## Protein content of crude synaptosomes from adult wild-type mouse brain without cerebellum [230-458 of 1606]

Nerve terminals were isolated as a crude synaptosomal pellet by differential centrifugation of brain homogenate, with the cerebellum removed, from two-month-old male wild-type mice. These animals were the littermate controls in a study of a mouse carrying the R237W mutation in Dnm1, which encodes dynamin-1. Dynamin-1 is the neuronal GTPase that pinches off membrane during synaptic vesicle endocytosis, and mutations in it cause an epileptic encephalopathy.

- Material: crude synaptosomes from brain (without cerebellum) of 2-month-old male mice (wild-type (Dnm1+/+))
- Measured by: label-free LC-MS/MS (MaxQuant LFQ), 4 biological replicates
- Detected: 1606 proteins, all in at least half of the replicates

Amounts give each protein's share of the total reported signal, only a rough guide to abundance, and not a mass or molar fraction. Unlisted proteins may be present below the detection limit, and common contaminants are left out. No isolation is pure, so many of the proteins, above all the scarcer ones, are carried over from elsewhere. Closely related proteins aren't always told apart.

Tyrosine-protein phosphatase non-receptor type substrate 1 (Sirpa): 0.066%, usual location: membrane; NADH dehydrogenase [ubiquinone] 1 alpha subcomplex subunit 13 (Ndufa13): 0.066%, usual location: mitochondrion and nucleus; Protein disulfide-isomerase A3 (Pdia3): 0.065%, usual location: endoplasmic reticulum and melanosome; Trifunctional enzyme subunit alpha, mitochondrial (Hadha): 0.065%, usual location: mitochondrion; Myelin-oligodendrocyte glycoprotein (Mog): 0.064%, usual location: membrane; Tubulin polymerization-promoting protein (Tppp): 0.064%, usual location: Golgi and cytoplasm; Guanine nucleotide-binding protein G(i) subunit alpha-2 (Gnai2): 0.064%, usual location: cytoplasm and cytoskeleton; BAR/IMD domain-containing adapter protein 2 (Baiap2): 0.064%, usual location: cytoplasm and membrane; Enoyl-CoA hydratase, mitochondrial (Echs1): 0.063%, usual location: mitochondrion; Amphiphysin (Amph): 0.063%, usual location: cytoplasmic vesicle and secretory vesicle; V-type proton ATPase subunit G 2 (Atp6v1g2): 0.063%, usual location: melanosome and cytoplasmic vesicle; Aldehyde dehydrogenase, mitochondrial (Aldh2): 0.063%, usual location: mitochondrion; F-actin-capping protein subunit alpha-2 (Capza2): 0.063%; ATP synthase F(1) complex subunit epsilon, mitochondrial (Atp5f1e): 0.063%, usual location: mitochondrion; Neurofascin (Nfasc): 0.063%, usual location: cell membrane; V-type proton ATPase subunit D (Atp6v1d): 0.062%, usual location: membrane and cytoplasmic vesicle; DmX-like protein 2 (Dmxl2): 0.062%, usual location: cytoplasmic vesicle and secretory vesicle; Fascin (Fscn1): 0.062%, usual location: cytoplasm and cytosol.
Myosin-10 (Myh10): 0.062%, usual location: cell projection and lamellipodium; NADH dehydrogenase [ubiquinone] iron-sulfur protein 4, mitochondrial (Ndufs4): 0.061%, usual location: mitochondrion; Immunoglobulin superfamily member 8 (Igsf8): 0.061%, usual location: cell membrane; Thioredoxin-dependent peroxide reductase, mitochondrial (Prdx3): 0.061%, usual location: mitochondrion and cytoplasm; Rho GDP-dissociation inhibitor 1 (Arhgdia): 0.061%, usual location: cytoplasm; Vesicular glutamate transporter 1 (Slc17a7): 0.06%, usual location: cytoplasmic vesicle and secretory vesicle; Trifunctional enzyme subunit beta, mitochondrial (Hadhb): 0.06%, usual location: mitochondrion and endoplasmic reticulum; Disks large homolog 2 (Dlg2): 0.06%, usual location: cell membrane and postsynaptic density; NADH dehydrogenase [ubiquinone] 1 alpha subcomplex subunit 12 (Ndufa12): 0.06%, usual location: mitochondrion; Synaptophysin (Syp): 0.059%, usual location: cytoplasmic vesicle and secretory vesicle; Microtubule-associated protein 1B (Map1b): 0.059%, usual location: cytoplasm and cytoskeleton; Electrogenic sodium bicarbonate cotransporter 1 (Slc4a4): 0.059%, usual location: basolateral cell membrane and cell membrane; WD repeat-containing protein 1 (Wdr1): 0.059%, usual location: cytoplasm and cytoskeleton; Excitatory amino acid transporter 1 (Slc1a3): 0.058%, usual location: cell membrane; Neuronal membrane glycoprotein M6-b (Gpm6b): 0.058%, usual location: membrane and cell membrane; NADH dehydrogenase [ubiquinone] 1 alpha subcomplex subunit 7 (Ndufa7): 0.057%, usual location: mitochondrion; Fatty acid synthase (Fasn): 0.057%, usual location: cytoplasm and melanosome; Gap junction alpha-1 protein (Gja1): 0.056%, usual location: cell membrane and cell junction.
Tubulin beta-2B chain (Tubb2b): 0.056%, usual location: cytoplasm and cytoskeleton; Cell adhesion molecule 3 (Cadm3): 0.056%, usual location: cell membrane and cell junction; V-type proton ATPase subunit C 1 (Atp6v1c1): 0.054%, usual location: cytoplasmic vesicle and secretory vesicle; Synaptic vesicle glycoprotein 2B (Sv2b): 0.054%, usual location: cytoplasmic vesicle and secretory vesicle; Polyubiquitin-C (Ubc/Rps27a/Ubb/…): 0.053%, usual location: cytoplasm and nucleus; Dihydropyrimidinase-related protein 4 (Dpysl4): 0.053%, usual location: cytoplasm; ATP-dependent 6-phosphofructokinase, platelet type (Pfkp): 0.053%, usual location: cytoplasm; Transgelin-3 (Tagln3): 0.052%; Puromycin-sensitive aminopeptidase (Npepps): 0.052%, usual location: cytoplasm and cytosol; Guanine deaminase (Gda): 0.052%; Catenin beta-1 (Ctnnb1): 0.051%, usual location: cytoplasm and nucleus; Sodium- and chloride-dependent GABA transporter 1 (Slc6a1): 0.051%, usual location: cell membrane and presynapse; Glutamate receptor 2 (Gria2): 0.051%, usual location: cell membrane and postsynaptic cell membrane; Cytochrome b-c1 complex subunit Rieske, mitochondrial (Uqcrfs1): 0.051%, usual location: mitochondrion; Myc box-dependent-interacting protein 1 (Bin1): 0.05%, usual location: nucleus and cytoplasm; Ras-related protein Rab-1A (Rab1a): 0.049%, usual location: Golgi and endoplasmic reticulum; Profilin-2 (Pfn2): 0.049%, usual location: cytoplasm and cytoskeleton; Endoplasmin (Hsp90b1): 0.048%, usual location: endoplasmic reticulum and sarcoplasmic reticulum lumen.
SH3 and multiple ankyrin repeat domains protein 3 (Shank3): 0.048%, usual location: cytoplasm and synapse; Rab GDP dissociation inhibitor beta (Gdi2): 0.048%, usual location: cytoplasm and membrane; Calcium-dependent secretion activator 1 (Cadps): 0.048%, usual location: synapse and cytoplasmic vesicle; ATP synthase F(1) complex subunit delta, mitochondrial (Atp5f1d): 0.047%, usual location: mitochondrion; Lon protease homolog, mitochondrial (Lonp1): 0.047%, usual location: mitochondrion; Methylglutaconyl-CoA hydratase, mitochondrial (Auh): 0.047%, usual location: mitochondrion; Limbic system-associated membrane protein (Lsamp): 0.046%, usual location: cell membrane; Sideroflexin-5 (Sfxn5): 0.046%, usual location: mitochondrion; Cytoplasmic FMR1-interacting protein 2 (Cyfip2): 0.046%, usual location: cytoplasm and nucleus; Sodium- and chloride-dependent GABA transporter 3 (Slc6a11): 0.046%, usual location: cell membrane; Catenin alpha-2 (Ctnna2): 0.045%, usual location: cell membrane and cytoplasm; Pyruvate dehydrogenase protein X component, mitochondrial (Pdhx): 0.045%, usual location: mitochondrion; Visinin-like protein 1 (Vsnl1): 0.045%; NADH dehydrogenase [ubiquinone] 1 alpha subcomplex subunit 2 (Ndufa2): 0.045%, usual location: mitochondrion; Homer protein homolog 1 (Homer1): 0.045%, usual location: cytoplasm and postsynaptic density; Isocitrate dehydrogenase [NADP], mitochondrial (Idh2): 0.044%, usual location: mitochondrion; Protein-L-isoaspartate(D-aspartate) O-methyltransferase (Pcmt1): 0.044%, usual location: cytoplasm and cytosol; Mitochondrial proton/calcium exchanger protein (Letm1): 0.044%, usual location: mitochondrion.
NADH dehydrogenase [ubiquinone] 1 beta subcomplex subunit 9 (Ndufb9): 0.044%, usual location: mitochondrion; ATP-citrate synthase (Acly): 0.043%, usual location: cytoplasm and cytosol; Solute carrier family 2, facilitated glucose transporter member 3 (Slc2a3): 0.043%, usual location: cell membrane and perikaryon; Dihydropteridine reductase (Qdpr): 0.043%; Reticulon-3 (Rtn3): 0.043%, usual location: endoplasmic reticulum and Golgi; Oxidation resistance protein 1 (Oxr1): 0.043%, usual location: mitochondrion and nucleus; Transcriptional activator protein Pur-alpha (Pura): 0.043%, usual location: nucleus; Adenylyl cyclase-associated protein 1 (Cap1): 0.043%, usual location: cell membrane; DnaJ homolog subfamily C member 5 (Dnajc5): 0.042%, usual location: cytoplasm and cytosol; Long-chain-fatty-acid--CoA ligase 6 (Acsl6): 0.042%, usual location: mitochondrion and peroxisome; cAMP-dependent protein kinase catalytic subunit alpha (Prkaca): 0.042%, usual location: cytoplasm and cell membrane; Breast carcinoma-amplified sequence 1 homolog (Bcas1): 0.041%, usual location: cytoplasm; A-type potassium channel modulatory protein DPP6 (Dpp6): 0.041%, usual location: cell membrane; Band 4.1-like protein 3 (Epb41l3): 0.041%, usual location: cytoplasm and cytoskeleton; Electron transfer flavoprotein subunit beta (Etfb): 0.041%, usual location: mitochondrion; NADH dehydrogenase [ubiquinone] 1 subunit C2 (Ndufc2): 0.041%, usual location: mitochondrion; Septin-6 (Septin6): 0.041%, usual location: cytoplasm and cytoskeleton; Ornithine aminotransferase, mitochondrial (Oat): 0.04%, usual location: mitochondrion.
Ketimine reductase mu-crystallin (Crym): 0.04%, usual location: cytoplasm; Beta-synuclein (Sncb): 0.039%, usual location: cytoplasm; Gamma-soluble NSF attachment protein (Napg): 0.039%, usual location: membrane and Golgi; NADH dehydrogenase [ubiquinone] iron-sulfur protein 7, mitochondrial (Ndufs7): 0.039%, usual location: mitochondrion; T-complex protein 1 subunit gamma (Cct3): 0.039%, usual location: cytoplasm; Cytosolic acyl coenzyme A thioester hydrolase (Acot7): 0.039%, usual location: cytoplasm and cytosol; Fatty acid-binding protein 5 (Fabp5): 0.039%, usual location: cytoplasm and nucleus; Alpha-ketoglutarate dehydrogenase component 4 (Kgd4): 0.039%, usual location: mitochondrion; CB1 cannabinoid receptor-interacting protein 1 (Cnrip1): 0.038%; Endophilin-B2 (Sh3glb2): 0.038%, usual location: cytoplasm; Alpha-adducin (Add1): 0.038%, usual location: cytoplasm and cytoskeleton; Ras-related protein Rab-2A (Rab2a): 0.038%, usual location: endoplasmic reticulum and melanosome; Microtubule-associated protein 1A (Map1a): 0.038%, usual location: cytoplasm and cytoskeleton; Voltage-dependent calcium channel subunit alpha-2/delta-1 (Cacna2d1): 0.038%, usual location: membrane and cell membrane; Dynamin-1-like protein (Dnm1l): 0.037%, usual location: cytoplasm and cytosol; Septin-8 (Septin8): 0.037%, usual location: cytoplasm and cytoskeleton; ATP synthase F(0) complex subunit k, mitochondrial (Atp5mk): 0.037%, usual location: mitochondrion; Sideroflexin-1 (Sfxn1): 0.037%, usual location: mitochondrion.
Reticulon-4 (Rtn4): 0.037%, usual location: endoplasmic reticulum and cell membrane; Ras-related protein Ral-A (Rala): 0.037%, usual location: cell membrane and cleavage furrow; Apoptosis-inducing factor 1, mitochondrial (Aifm1): 0.037%, usual location: mitochondrion and cytoplasm; Long-chain specific acyl-CoA dehydrogenase, mitochondrial (Acadl): 0.037%, usual location: mitochondrion; Leucine-rich PPR motif-containing protein, mitochondrial (Lrpprc): 0.037%, usual location: mitochondrion and nucleus; Neurotrimin (Ntm): 0.036%, usual location: cell membrane; Actin-related protein 2/3 complex subunit 1A (Arpc1a): 0.036%, usual location: cytoplasm and cytoskeleton; Protein kinase C beta type (Prkcb): 0.036%, usual location: cytoplasm and nucleus; ERC protein 2 (Erc2): 0.036%, usual location: cytoplasm and synapse; Cell cycle exit and neuronal differentiation protein 1 (Cend1): 0.035%, usual location: membrane; Catenin delta-2 (Ctnnd2): 0.035%, usual location: nucleus and cell junction; Dual specificity mitogen-activated protein kinase kinase 1 (Map2k1): 0.035%, usual location: cytoplasm and cytoskeleton; Cytochrome b5 type B (Cyb5b): 0.035%, usual location: mitochondrion; Tropomyosin alpha-3 chain (Tpm3): 0.035%, usual location: cytoplasm and cytoskeleton; MICOS complex subunit Mic19 (Chchd3): 0.034%, usual location: mitochondrion and cytoplasm; Nck-associated protein 1 (Nckap1): 0.034%, usual location: cell membrane and cell projection; Thiosulfate sulfurtransferase (Tst): 0.034%, usual location: mitochondrion; Ras-related protein Rab-7a (Rab7a): 0.034%, usual location: cytoplasmic vesicle and phagosome membrane.
Ubiquitin carboxyl-terminal hydrolase 5 (Usp5): 0.034%, usual location: cytoplasm and stress granule; Guanine nucleotide-binding protein G(q) subunit alpha (Gnaq): 0.033%, usual location: cell membrane and Golgi; 3-ketoacyl-CoA thiolase, mitochondrial (Acaa2): 0.033%, usual location: mitochondrion; Ras-related protein Rap-1A (Rap1a): 0.033%, usual location: cell membrane and cell junction; NADH dehydrogenase [ubiquinone] 1 alpha subcomplex subunit 5 (Ndufa5): 0.033%, usual location: mitochondrion; PHD finger protein 24 (Phf24): 0.033%; Mitochondrial carrier homolog 2 (Mtch2): 0.033%, usual location: mitochondrion; Actin-related protein 2 (Actr2): 0.033%, usual location: cytoplasm and cytoskeleton; Aldehyde dehydrogenase X, mitochondrial (Aldh1b1): 0.033%, usual location: mitochondrion; Adenylyl cyclase-associated protein 2 (Cap2): 0.032%, usual location: cell membrane; Synaptogyrin-1 (Syngr1): 0.032%, usual location: cytoplasmic vesicle and secretory vesicle; Coronin-1A (Coro1a): 0.032%, usual location: cytoplasm and cytoskeleton; C-terminal-binding protein 1 (Ctbp1): 0.032%, usual location: cytoplasm and nucleus; Cytosolic 10-formyltetrahydrofolate dehydrogenase (Aldh1l1): 0.032%, usual location: cytoplasm and cytosol; Synaptopodin (Synpo): 0.032%, usual location: cytoplasm and cytoskeleton; Stress-induced-phosphoprotein 1 (Stip1): 0.032%, usual location: cytoplasm and nucleus; 5'-nucleotidase domain-containing protein 3 (Nt5dc3): 0.031%; NADH dehydrogenase [ubiquinone] flavoprotein 2, mitochondrial (Ndufv2): 0.031%, usual location: mitochondrion.
Electron transfer flavoprotein subunit alpha, mitochondrial (Etfa): 0.031%, usual location: mitochondrion; Reticulon-1 (Rtn1): 0.031%, usual location: endoplasmic reticulum and Golgi; Guanine nucleotide-binding protein G(i) subunit alpha-1 (Gnai1): 0.031%, usual location: nucleus and cytoplasm; Elongation factor 2 (Eef2): 0.031%, usual location: cytoplasm and nucleus; WD repeat-containing protein 7 (Wdr7): 0.031%; CaM kinase-like vesicle-associated protein (Camkv): 0.03%, usual location: cell membrane and cytoplasmic vesicle membrane; Pyridoxal kinase (Pdxk): 0.03%, usual location: cytoplasm and cytosol; Auxilin (Dnajc6): 0.03%, usual location: cytoplasmic vesicle and clathrin-coated vesicle; Actin-related protein 3 (Actr3): 0.03%, usual location: cytoplasm and cytoskeleton; Isovaleryl-CoA dehydrogenase, mitochondrial (Ivd): 0.03%, usual location: mitochondrion; Band 4.1-like protein 1 (Epb41l1): 0.03%, usual location: cytoplasm and cytoskeleton; NADH dehydrogenase [ubiquinone] 1 beta subcomplex subunit 6 (Ndufb6): 0.03%, usual location: mitochondrion; Propionyl-CoA carboxylase alpha chain, mitochondrial (Pcca): 0.03%, usual location: mitochondrion; NADH dehydrogenase [ubiquinone] 1 beta subcomplex subunit 8, mitochondrial (Ndufb8): 0.03%, usual location: mitochondrion; Cell division control protein 42 homolog (CDC42): 0.03%, usual location: cell membrane and cytoplasm; F-actin-capping protein subunit beta (Capzb): 0.029%, usual location: cytoplasm and cytoskeleton; ATPase family AAA domain-containing protein 3A (Atad3a): 0.029%, usual location: mitochondrion; cAMP-dependent protein kinase type II-beta regulatory subunit (Prkar2b): 0.029%, usual location: cytoplasm and cell membrane.
Ras-related protein Rab-3C (Rab3c): 0.029%, usual location: cell membrane; Elongation factor 1-alpha 2 (EEF1A2): 0.029%, usual location: endoplasmic reticulum; Heat shock 70 kDa protein 4 (Hspa4): 0.029%, usual location: cytoplasm; Heat shock 70 kDa protein 12A (Hspa12a): 0.029%, usual location: cytoplasm and nucleus; Calcium/calmodulin-dependent protein kinase type II subunit delta (Camk2d): 0.029%, usual location: cell membrane and sarcolemma; Synaptogyrin-3 (Syngr3): 0.028%, usual location: cytoplasmic vesicle and secretory vesicle; Sorting and assembly machinery component 50 homolog (Samm50): 0.028%, usual location: mitochondrion and cytoplasm; Ras-related protein Rab-11B (Rab11b/Rab11a): 0.028%, usual location: recycling endosome membrane and cytoplasmic vesicle; Adenosine 5'-monophosphoramidase HINT1 (Hint1): 0.028%, usual location: cytoplasm and nucleus; Isoleucine--tRNA ligase, mitochondrial (Iars2): 0.028%, usual location: mitochondrion; Neural cell adhesion molecule L1 (L1cam): 0.028%, usual location: cell membrane and cell projection; Amine oxidase [flavin-containing] A (Maoa): 0.028%, usual location: mitochondrion; Neuronal growth regulator 1 (Negr1): 0.027%, usual location: cell membrane; GTPase HRas (Hras): 0.027%, usual location: cell membrane and Golgi; GTP-binding nuclear protein Ran (Ran): 0.027%, usual location: nucleus and cytoplasm; Alpha-aminoadipic semialdehyde dehydrogenase (Aldh7a1): 0.027%, usual location: cytoplasm and cytosol; Microtubule-associated protein RP/EB family member 3 (Mapre3): 0.027%, usual location: cytoplasm and cytoskeleton; Heat shock 70 kDa protein 4L (Hspa4l): 0.027%, usual location: cytoplasm and nucleus.
GTP:AMP phosphotransferase AK3, mitochondrial (Ak3): 0.027%, usual location: mitochondrion; Annexin A6 (Anxa6): 0.026%, usual location: cytoplasm and melanosome; Ankyrin repeat and sterile alpha motif domain-containing protein 1B (Anks1b): 0.026%, usual location: cytoplasm and nucleus; Phosphatidylinositol 4-phosphate 5-kinase type-1 gamma (Pip5k1c): 0.026%, usual location: cell membrane and endomembrane system; LIM and SH3 domain protein 1 (Lasp1): 0.026%, usual location: cytoplasm and cell cortex; Mitochondrial inner membrane m-AAA protease component AFG3L2 (Afg3l2): 0.026%, usual location: mitochondrion; Rap1 GTPase-GDP dissociation stimulator 1 (Rap1gds1): 0.026%, usual location: cytoplasm and cytosol; T-complex protein 1 subunit beta (Cct2): 0.026%, usual location: cytoplasm; Beta-centractin (Actr1b): 0.026%, usual location: cytoplasm and cytoskeleton; NADH dehydrogenase [ubiquinone] 1 beta subcomplex subunit 3 (Ndufb3): 0.026%, usual location: mitochondrion; NADH dehydrogenase [ubiquinone] 1 beta subcomplex subunit 5, mitochondrial (Ndufb5): 0.025%, usual location: mitochondrion; EH domain-containing protein 3 (Ehd3): 0.025%, usual location: recycling endosome membrane and cell membrane; Ankyrin-3 (Ank3): 0.025%, usual location: cytoplasm and cytoskeleton; Rho-related GTP-binding protein RhoB (Rhob): 0.025%, usual location: late endosome membrane and cell membrane; Synaptic vesicle membrane protein VAT-1 homolog (Vat1): 0.025%, usual location: cytoplasm and mitochondrion; Plasma membrane calcium-transporting ATPase 4 (Atp2b4): 0.025%, usual location: membrane and cell projection; 1-phosphatidylinositol 4,5-bisphosphate phosphodiesterase beta-1 (Plcb1): 0.025%, usual location: nucleus and cytoplasm; N(G),N(G)-dimethylarginine dimethylaminohydrolase 1 (Ddah1): 0.025%.
Serine/threonine-protein kinase PAK 1 (Pak1): 0.025%, usual location: cytoplasm and cell junction; Ras-related protein Rab-10 (Rab10): 0.025%, usual location: cytoplasmic vesicle membrane and Golgi; Hemoglobin subunit alpha (Hba): 0.025%; ATP synthase F(0) complex subunit 8 (Mtatp8): 0.025%, usual location: mitochondrion; Vacuolar protein sorting-associated protein 35 (Vps35): 0.025%, usual location: cytoplasm and membrane; Cytosol aminopeptidase (Lap3): 0.024%, usual location: cytoplasm; Phosphoserine aminotransferase (Psat1): 0.024%; Carbonyl reductase [NADPH] 1 (Cbr1): 0.024%, usual location: cytoplasm; Calreticulin (Calr): 0.024%, usual location: endoplasmic reticulum and cytoplasm; Cathepsin D (Ctsd): 0.024%, usual location: lysosome and melanosome; AP2-associated protein kinase 1 (Aak1): 0.024%, usual location: cell membrane and membrane; Casein kinase II subunit alpha (Csnk2a1): 0.024%, usual location: nucleus; Leucine-rich glioma-inactivated protein 1 (Lgi1): 0.024%, usual location: secreted and synapse; Neurochondrin (Ncdn): 0.024%, usual location: cytoplasm and cytosol; Phosphoglucomutase-1 (Pgm1): 0.024%, usual location: cytoplasm; Receptor-type tyrosine-protein phosphatase delta (Ptprd): 0.023%, usual location: membrane; D-3-phosphoglycerate dehydrogenase (Phgdh): 0.023%; Band 4.1-like protein 2 (Epb41l2): 0.023%, usual location: cytoplasm and cytoskeleton.
Histone H4 (H4C1): 0.023%, usual location: nucleus and chromosome; Neural cell adhesion molecule 2 (Ncam2): 0.023%, usual location: cell membrane; Cell adhesion molecule 4 (Cadm4): 0.023%, usual location: membrane; Cell adhesion molecule 2 (Cadm2): 0.023%, usual location: cell membrane and synapse; Glutamate receptor ionotropic, NMDA 1 (Grin1): 0.023%, usual location: cell membrane and postsynaptic cell membrane; Disks large homolog 1 (Dlg1): 0.023%, usual location: cell membrane and basolateral cell membrane; Liprin-alpha-3 (Ppfia3): 0.023%, usual location: cytoplasm and cytoplasmic vesicle; Serine/threonine-protein phosphatase 2A catalytic subunit alpha isoform (Ppp2ca/Ppp2cb): 0.023%, usual location: cytoplasm and nucleus; G protein-regulated inducer of neurite outgrowth 1 (Gprin1): 0.023%, usual location: cell membrane and cell projection; Cadherin-2 (Cdh2): 0.023%, usual location: cell membrane and sarcolemma; IQ motif and SEC7 domain-containing protein 1 (Iqsec1): 0.023%, usual location: cytoplasm and nucleus; Hemoglobin subunit beta-1 (Hbb-b1): 0.022%; 3-hydroxyacyl-CoA dehydrogenase type-2 (Hsd17b10): 0.022%, usual location: mitochondrion.